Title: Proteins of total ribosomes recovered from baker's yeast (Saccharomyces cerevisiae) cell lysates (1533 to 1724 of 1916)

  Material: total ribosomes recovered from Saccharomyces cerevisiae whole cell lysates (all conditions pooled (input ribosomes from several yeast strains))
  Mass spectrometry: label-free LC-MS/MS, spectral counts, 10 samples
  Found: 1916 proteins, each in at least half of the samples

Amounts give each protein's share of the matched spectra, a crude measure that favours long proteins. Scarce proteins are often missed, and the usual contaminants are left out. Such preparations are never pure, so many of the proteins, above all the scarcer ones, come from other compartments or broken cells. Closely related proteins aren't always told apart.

rank	gene_name	protein_id	protein_name	share (ppm)	found_in	annotated_in
1533	YJL225C/YLL067C	P40889	Y' element ATP-dependent helicase YJL225C	47	6/10	
1534	DPH1	P40487	2-(3-amino-3-carboxypropyl)histidine synthase subunit 1	47	9/10	cytoplasm
1535	ADE4	P04046	Amidophosphoribosyltransferase	47	9/10	
1536	MMS1	Q06211	E3 ubiquitin-protein ligase linker protein MMS1	47	9/10	nucleus
1537	CTR1	P49573	Copper transport protein CTR1	47	9/10	cell membrane
1538	MRPL32	P25348	Large ribosomal subunit protein bL32m	47	7/10	mitochondrion
1539	TAF4	P50105	Transcription initiation factor TFIID subunit 4	47	7/10	nucleus
1540	AIM25	P47140	Altered inheritance rate of mitochondria protein 25	46	9/10	mitochondrion
1541	RPC25	P35718	DNA-directed RNA polymerase III subunit RPC8	46	8/10	nucleus
1542	VPS64	Q03944	Vacuolar protein sorting-associated protein 64	46	8/10	endoplasmic reticulum
1543	HIR3	P47171	Histone transcription regulator 3	46	7/10	nucleus and chromosome
1544	MDJ2	P42834	Mitochondrial DnaJ homolog 2	46	8/10	mitochondrion
1545	RPO26	P20435	DNA-directed RNA polymerases I, II, and III subunit RPABC2	46	8/10	cytoplasm and nucleus
1546	NUP159	P40477	Nucleoporin NUP159	46	8/10	nucleus and nuclear pore complex
1547	IKI1	P38874	Elongator complex protein 5	46	7/10	cytoplasm and nucleus
1548	TRP4	P07285	Anthranilate phosphoribosyltransferase	45	9/10	
1549	GYP1	Q08484	GTPase-activating protein GYP1	45	9/10	Golgi
1550	COX5A	P00424	Cytochrome c oxidase subunit 5A, mitochondrial	45	7/10	mitochondrion
1551	MRS3	P10566	Mitochondrial RNA-splicing protein MRS3	45	7/10	mitochondrion
1552	MDM20	Q12387	N-terminal acetyltransferase B complex subunit MDM20	45	8/10	cytoplasm
1553	RRP40	Q08285	Exosome complex component RRP40	45	8/10	cytoplasm and nucleus
1554	PRS4	P38063	Ribose-phosphate pyrophosphokinase 4	45	9/10	cytoplasm
1555	GNT1	Q12096	Glucose N-acetyltransferase 1	45	8/10	Golgi and vacuole
1556	RTP1	Q12751	RNA polymerase II assembly factor RTP1	45	8/10	cytoplasm
1557	TRS23	Q03784	Trafficking protein particle complex subunit 23	44	8/10	Golgi and endoplasmic reticulum
1558	GLN1	P32288	Glutamine synthetase	44	9/10	cytoplasm
1559	SMY1	P32364	Kinesin-related protein SMY1	44	8/10	cytoplasm and cytoskeleton
1560	CDC123	Q05791	Translation initiation factor eIF2 assembly protein	44	7/10	cytoplasm
1561	SPT14	P32363	Phosphatidylinositol N-acetylglucosaminyltransferase GPI3 subunit	43	7/10	endoplasmic reticulum
1562	PSK2	Q08217	Serine/threonine-protein kinase PSK2	43	10/10	cytoplasm
1563	RNT1	Q02555	Ribonuclease 3	43	8/10	
1564	IRC20	Q06554	Uncharacterized ATP-dependent helicase IRC20	43	7/10	nucleus
1565	MRPL16	P38064	Large ribosomal subunit protein uL16m	43	9/10	mitochondrion
1566	TCM62	P38228	Mitochondrial chaperone TCM62	43	7/10	mitochondrion
1567	TY1B-LR3	P0C2I6	Transposon Ty1-LR3 Gag-Pol polyprotein	43	6/10	cytoplasm and nucleus
1568	IBD2	P53892	Protein IBD2	43	8/10	cytoplasm and cytoskeleton
1569	TAF10	Q12030	SAGA complex/transcription factor TFIID complex subunit TAF10	43	9/10	nucleus
1570	MPT5	P39016	Suppressor protein MPT5	43	9/10	cytoplasm
1571	SIP5	P40210	Protein SIP5	43	8/10	cytoplasm
1572	GPI11	Q06636	Glycosylphosphatidylinositol anchor biosynthesis protein 11	43	9/10	endoplasmic reticulum
1573	TY1B-NL1	Q12112	Transposon Ty1-NL1 Gag-Pol polyprotein	42	8/10	cytoplasm and nucleus
1574	COS8/COS4/COS6/…	P38723	Protein COS8	42	9/10	membrane
1575	DYN1	P36022	Dynein heavy chain, cytoplasmic	42	9/10	cytoplasm and cytoskeleton
1576	RRP42	Q12277	Exosome complex component RRP42	42	6/10	cytoplasm and nucleus
1577	PGC1	Q08959	Phosphatidylglycerol phospholipase C	42	8/10	mitochondrion and lipid droplet
1578	USE1	P53146	Protein transport protein USE1	42	8/10	endoplasmic reticulum
1579	PHS1	P40857	Very-long-chain (3R)-3-hydroxyacyl-CoA dehydratase PHS1	42	9/10	endoplasmic reticulum and vacuole
1580	KCS1	Q12494	Inositol hexakisphosphate kinase 1	42	10/10	cytoplasm
1581	DNF3	Q12674	Probable phospholipid-transporting ATPase DNF3	42	7/10	Golgi and endosome membrane
1582	RRP17	Q04031	Ribosomal RNA-processing protein 17	42	7/10	nucleus and nucleolus
1583	OCA1	P50946	Putative tyrosine-protein phosphatase OCA1	42	7/10	cytoplasm
1584	CMK2	P22517	Calcium/calmodulin-dependent protein kinase II	42	6/10	
1585	ECM25	P32525	Protein ECM25	42	9/10	cytoplasm
1586	SOK1	P40317	Protein SOK1	42	6/10	nucleus
1587	RAD23	P32628	UV excision repair protein RAD23	42	9/10	nucleus and cytoplasm
1588	OCH1	P31755	Initiation-specific alpha-1,6-mannosyltransferase	42	6/10	endoplasmic reticulum and Golgi
1589	SOK2	P53438	Protein SOK2	41	9/10	nucleus
1590	MTO1	P53070	Mitochondrial translation optimization protein 1	41	7/10	mitochondrion
1591	YPR147C	Q06522	Lipid droplet-associated triacylglycerol lipase	41	8/10	lipid droplet and membrane
1592	CDC14	Q00684	Tyrosine-protein phosphatase CDC14	41	8/10	nucleus and nucleolus
1593	MGR3	Q04472	Mitochondrial inner membrane i-AAA protease supercomplex subunit MGR3	41	9/10	mitochondrion
1594	ARA1	P38115	D-arabinose dehydrogenase [NAD(P)+] heavy chain	41	8/10	cytoplasm
1595	YSH1	Q06224	Endoribonuclease YSH1	41	7/10	nucleus
1596	LRO1	P40345	Phospholipid:diacylglycerol acyltransferase	40	7/10	endoplasmic reticulum and nucleus
1597	RPN10	P38886	26S proteasome regulatory subunit RPN10	40	8/10	
1598	PDR15	Q04182	ATP-dependent permease PDR15	40	10/10	membrane
1599	BRE1	Q07457	E3 ubiquitin-protein ligase BRE1	40	9/10	nucleus
1600	SNF12	P53628	Transcription regulatory protein SNF12	40	8/10	nucleus
1601	PTC1	P35182	Protein phosphatase 2C homolog 1	40	9/10	peroxisome
1602	MNR2	P35724	Manganese resistance protein MNR2	40	8/10	membrane
1603	FOL2	P51601	GTP cyclohydrolase 1	40	8/10	
1604	TMN3	P40071	Transmembrane 9 superfamily member 3	40	9/10	Golgi
1605	HXT4	P32467	Low-affinity glucose transporter HXT4	40	8/10	cell membrane
1606	RPB11	P38902	DNA-directed RNA polymerase II subunit RPB11	40	9/10	nucleus
1607	RHB1	P25378	GTP-binding protein RHB1	40	7/10	cell membrane
1608	ISW1	P38144	ISWI chromatin-remodeling complex ATPase ISW1	40	7/10	nucleus
1609	IMD4	P50094	Inosine-5'-monophosphate dehydrogenase 4	39	6/10	cytoplasm
1610	UFD2	P54860	E4 ubiquitin-protein ligase UFD2	39	6/10	cytoplasm and nucleus
1611	GDE1	Q02979	Glycerophosphocholine phosphodiesterase GDE1	39	7/10	cytoplasm
1612	ATP7	P30902	ATP synthase subunit d, mitochondrial	39	6/10	mitochondrion
1613	RSC2	Q06488	Chromatin structure-remodeling complex subunit RSC2	39	7/10	nucleus
1614	MTF2	P10849	Mitochondrial translation factor 2	39	9/10	mitochondrion
1615	SBP1	P10080	Single-stranded nucleic acid-binding protein	39	8/10	cytoplasm and nucleus
1616	TY1B-JR1	P47098	Transposon Ty1-JR1 Gag-Pol polyprotein	39	7/10	cytoplasm and nucleus
1617	SCC2	Q04002	Sister chromatid cohesion protein 2	39	9/10	nucleus and chromosome
1618	YKL023W	P36103	Uncharacterized protein YKL023W	39	9/10	cytoplasm
1619	WWM1	P43582	WW domain-containing protein WWM1	39	9/10	cytoplasm and nucleus
1620	AGP1	P25376	General amino acid permease AGP1	39	7/10	cell membrane
1621	RRM3	P38766	ATP-dependent DNA helicase RRM3	38	7/10	nucleus and chromosome
1622	ERV2	Q12284	FAD-linked sulfhydryl oxidase ERV2	38	8/10	endoplasmic reticulum
1623	TAF9	Q05027	SAGA complex/transcription factor TFIID complex subunit TAF9	38	10/10	nucleus
1624	YRA2	P36036	RNA annealing protein YRA2	38	9/10	nucleus
1625	COG1	P53079	Conserved oligomeric Golgi complex subunit 1	38	7/10	Golgi
1626	YSC83	P32792	UPF0744 protein YSC83	38	8/10	mitochondrion
1627	BUD3	P25558	Bud site selection protein 3	38	7/10	
1628	RCO1	Q04779	Transcriptional regulatory protein RCO1	37	8/10	nucleus
1629	HRD3	Q05787	ERAD-associated E3 ubiquitin-protein ligase component HRD3	37	6/10	endoplasmic reticulum
1630	KIN4	Q01919	Serine/threonine-protein kinase KIN4	37	6/10	
1631	DRE2	P36152	Fe-S cluster assembly protein DRE2	37	9/10	cytoplasm and mitochondrion
1632	VAN1	P23642	Mannan polymerase I complex VAN1 subunit	37	7/10	endoplasmic reticulum and Golgi
1633	REB1	P21538	DNA-binding protein REB1	37	8/10	nucleus
1634	BRN1	P38170	Condensin complex subunit 2	37	8/10	nucleus and cytoplasm
1635	CUS1	Q02554	Cold sensitive U2 snRNA suppressor 1	36	9/10	nucleus
1636	IES3	Q12345	Ino eighty subunit 3	36	8/10	nucleus
1637	ORC1	P54784	Origin recognition complex subunit 1	36	8/10	nucleus
1638	SAP190	P36123	SIT4-associating protein SAP190	36	8/10	cytoplasm
1639	AUR1	P36107	Inositol phosphorylceramide synthase catalytic subunit AUR1	36	8/10	Golgi
1640	YDR391C	Q04170	Uncharacterized protein YDR391C	36	9/10	cytoplasm and nucleus
1641	LEU3	P08638	Regulatory protein LEU3	36	10/10	nucleus
1642	TY1A-DR2	Q03964	Transposon Ty1-DR2 Gag polyprotein	36	8/10	cytoplasm
1643	APS1	P35181	AP-1 complex subunit sigma-1	36	8/10	cytoplasm and nucleus
1644	NOB1	Q08444	20S-pre-rRNA D-site endonuclease NOB1	36	8/10	cytoplasm and nucleus
1645	ATM1	P40416	Iron-sulfur clusters transporter ATM1, mitochondrial	36	8/10	mitochondrion
1646	DIG1	Q03063	Down-regulator of invasive growth 1	35	7/10	nucleus
1647	TIM22	Q12328	Mitochondrial import inner membrane translocase subunit TIM22	35	9/10	mitochondrion
1648	SEC66	P33754	Translocation protein SEC66	35	9/10	endoplasmic reticulum
1649	AYR1	P40471	NADPH-dependent 1-acyldihydroxyacetone phosphate reductase	35	8/10	lipid droplet and mitochondrion
1650	SPT20	P50875	SAGA complex subunit SPT20	35	9/10	nucleus
1651	PMC1	P38929	Calcium-transporting ATPase 2	35	8/10	vacuole
1652	ROM1	P53046	RHO1 GDP-GTP exchange protein 1	35	9/10	
1653	NAS6	P50086	Probable 26S proteasome regulatory subunit p28	35	8/10	
1654	SNF2	P22082	Transcription regulatory protein SNF2	35	8/10	nucleus
1655	RPC37	P36121	DNA-directed RNA polymerase III subunit RPC5	35	9/10	nucleus
1656	DYS1	P38791	Deoxyhypusine synthase	35	7/10	
1657	HIR2	P32480	Protein HIR2	35	8/10	nucleus and chromosome
1658	BRR2	P32639	Pre-mRNA-splicing helicase BRR2	35	9/10	nucleus
1659	SSL1	Q04673	General transcription and DNA repair factor IIH subunit SSL1	34	6/10	nucleus
1660	ARG4	P04076	Argininosuccinate lyase	34	7/10	
1661	SWC3	P31376	SWR1-complex protein 3	34	8/10	nucleus
1662	SEC24	P40482	Protein transport protein SEC24	34	6/10	cytoplasm and cytoplasmic vesicle
1663	HCR1	Q05775	Eukaryotic translation initiation factor 3 subunit J	34	7/10	cytoplasm
1664	EFM3	P47163	Protein-lysine N-methyltransferase EFM3	34	7/10	cytoplasm
1665	TGL3	P40308	Triacylglycerol lipase 3	34	7/10	lipid droplet
1666	ECM22	Q05958	Sterol regulatory element-binding protein ECM22	34	7/10	cytoplasm and nucleus
1667	YCG1	Q06680	Condensin complex subunit 3	34	9/10	nucleus and cytoplasm
1668	TMA16	Q08687	Translation machinery-associated protein 16	34	8/10	nucleus
1669	RAD5	P32849	DNA repair protein RAD5	34	7/10	cytoplasm and nucleus
1670	DPH2	P32461	2-(3-amino-3-carboxypropyl)histidine synthase subunit 2	34	8/10	cytoplasm
1671	AXL1	P40851	Putative protease AXL1	33	7/10	bud neck
1672	TMA64	Q04600	Translation machinery-associated protein 64	33	9/10	
1673	RIT1	P23796	tRNA A64-2'-O-ribosylphosphate transferase	33	7/10	
1674	TY2B-GR1	Q12337	Transposon Ty2-GR1 Gag-Pol polyprotein	33	5/10	cytoplasm and nucleus
1675	GUK1	P15454	Guanylate kinase	33	7/10	
1676	DBF2/DBF20	P22204	Cell cycle protein kinase DBF2	33	9/10	cytoplasm and cytoskeleton
1677	YPL191C	Q08930	Ubiquitin carboxyl-terminal hydrolase MIY1	33	9/10	cytoplasm
1678	ESS1	P22696	Peptidyl-prolyl cis-trans isomerase ESS1	33	7/10	cytoplasm and nucleus
1679	LAG2	Q92325	Cullin-associated NEDD8-dissociated protein 1 homolog	33	9/10	
1680	YKL033W-A	Q86ZR7	Probable pseudouridine-5'-phosphatase YKL033W-A	33	6/10	
1681	MMT1	Q03218	Mitochondrial metal transporter 1	33	8/10	mitochondrion
1682	PEX3	P28795	Peroxisomal biogenesis factor 3	33	7/10	peroxisome
1683	YGR054W	P53235	Eukaryotic translation initiation factor 2A	33	7/10	
1684	UBC4	P15731	Ubiquitin-conjugating enzyme E2 4	33	7/10	
1685	MVD1	P32377	Diphosphomevalonate decarboxylase	32	9/10	
1686	ABF2	Q02486	ARS-binding factor 2, mitochondrial	32	7/10	mitochondrion and nucleus
1687	ISY1	P21374	Pre-mRNA-splicing factor ISY1	32	8/10	cytoplasm and nucleus
1688	HSP150	P32478	Cell wall mannoprotein HSP150	32	8/10	secreted and cell wall
1689	XPT1	P47165	Xanthine phosphoribosyltransferase 1	32	8/10	cytoplasm
1690	RAS2	P01120	Ras-like protein 2	32	9/10	cell membrane
1691	GRX2	P17695	Glutaredoxin-2	32	6/10	cytoplasm and mitochondrion
1692	MRPL28	P36527	Large ribosomal subunit protein mL40	32	6/10	mitochondrion
1693	ARL1	P38116	ADP-ribosylation factor-like protein 1	31	8/10	Golgi
1694	APL1	P27351	AP-2 complex subunit beta	31	8/10	cell membrane and membrane
1695	SOG2	Q08817	Leucine-rich repeat-containing protein SOG2	31	7/10	cytoplasm
1696	ESF1	Q06344	Pre-rRNA-processing protein ESF1	31	7/10	nucleus and nucleolus
1697	STE12	P13574	Protein STE12	31	7/10	nucleus
1698	CIT1	P00890	Citrate synthase, mitochondrial	31	8/10	mitochondrion
1699	REP2	P03872	Partitioning protein REP2	31	6/10	nucleus
1700	RIF1	P29539	Telomere length regulator protein RIF1	30	7/10	nucleus and chromosome
1701	YLR413W	Q06689	Cell membrane protein YLR413W	30	6/10	cell membrane
1702	ULP1	Q02724	Ubiquitin-like-specific protease 1	30	7/10	
1703	MDL2	P33311	ATP-dependent permease MDL2, mitochondrial	30	7/10	mitochondrion
1704	YMR226C	Q05016	NADP-dependent 3-hydroxy acid dehydrogenase	30	8/10	cytoplasm and nucleus
1705	POP4	P38336	RNases MRP/P 32.9 kDa subunit	30	8/10	nucleus
1706	YCR043C	P25361	Uncharacterized protein YCR043C	30	7/10	
1707	CTF18	P49956	Chromosome transmission fidelity protein 18	30	6/10	nucleus
1708	PTC2	P39966	Protein phosphatase 2C homolog 2	30	6/10	nucleus and cytoplasm
1709	NHP10	Q03435	Non-histone protein 10	30	6/10	nucleus
1710	PIF1	P07271	ATP-dependent DNA helicase PIF1	30	7/10	nucleus and nucleolus
1711	GPT2	P36148	Glycerol-3-phosphate O-acyltransferase 2	29	7/10	lipid droplet and endoplasmic reticulum
1712	KGD2	P19262	Dihydrolipoyllysine-residue succinyltransferase component of 2-oxoglutarate dehydrogenase complex, mitochondrial	29	7/10	mitochondrion
1713	PEX31	P53203	Peroxisomal membrane protein PEX31	29	8/10	peroxisome
1714	RAT1	Q02792	5'-3' exoribonuclease 2	29	8/10	nucleus
1715	NCS2	P53923	Cytoplasmic tRNA 2-thiolation protein 2	29	6/10	cytoplasm
1716	ASI3	P53983	Probable ERAD-associated E3 ubiquitin-protein ligase ASI1	29	7/10	nucleus
1717	MSS4	P38994	Phosphatidylinositol 4-phosphate 5-kinase MSS4	29	8/10	cell membrane
1718	HEM15	P16622	Ferrochelatase, mitochondrial	29	7/10	mitochondrion
1719	YPR011C	Q12251	Uncharacterized mitochondrial carrier YPR011C	29	7/10	mitochondrion
1720	SDH2	P21801	Succinate dehydrogenase [ubiquinone] iron-sulfur subunit, mitochondrial	29	7/10	mitochondrion
1721	TRS65	P32893	Trafficking protein particle complex II-specific subunit 65	29	7/10	cytoplasm and Golgi
1722	YPT52	P36018	GTP-binding protein YPT52	28	6/10	cell membrane and endoplasmic reticulum
1723	MIA40	P36046	Mitochondrial intermembrane space import and assembly protein 40	28	9/10	mitochondrion
1724	ALK1	P43633	Serine/threonine-protein kinase Haspin homolog ALK1	28	6/10	